== Danio rerio LAP2 Thymopoietin a [Q5RGX4] ==

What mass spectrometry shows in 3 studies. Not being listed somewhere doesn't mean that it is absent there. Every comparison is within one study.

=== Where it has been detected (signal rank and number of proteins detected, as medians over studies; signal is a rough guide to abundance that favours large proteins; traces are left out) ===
- embryo [#870 of 7700 (1 study)]
- larva [#1400 of 6000 (1 study)]
- liver [#3200 of 5200 (1 study)]